== Uncharacterized protein (CHLRE_16g680454v5), Chlamydomonas reinhardtii ==

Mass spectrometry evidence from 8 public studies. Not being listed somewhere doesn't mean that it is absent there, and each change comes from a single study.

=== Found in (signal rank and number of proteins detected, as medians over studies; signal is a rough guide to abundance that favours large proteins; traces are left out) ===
cultured cells — #1700 of 3500 (8 studies, middle half 1300 to 2300)

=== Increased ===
very low CO2 (24 h) vs high CO2, in wild type, in Chlamydomonas reinhardtii CC-4349 cells grown photoautotrophically: 1.9x (n=6)
CP12 deletion vs wild type, at high CO2, in Chlamydomonas reinhardtii CC-4349 cells grown photoautotrophically: 1.7x (n=6)